## Drosophila melanogaster ine Sodium- and chloride-dependent GABA transporter ine [Q9VR07]

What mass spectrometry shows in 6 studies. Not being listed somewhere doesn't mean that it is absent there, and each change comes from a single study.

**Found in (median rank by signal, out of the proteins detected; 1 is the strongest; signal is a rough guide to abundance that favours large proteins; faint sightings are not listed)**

* head — rank 2300 of 5300 (3 studies, 1900 to 2500)
* larva — rank 2800 of 5100 (2 studies, 2500 to 3200)
* prepupa — rank 3800 of 6900 (1 study)

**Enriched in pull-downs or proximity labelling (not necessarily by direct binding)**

* MIM-Emerald pull-down vs yw control pull-down — anti-GFP pull-downs from salivary glands of third instar Drosophila melanogaster larvae — 5.7x (n=4)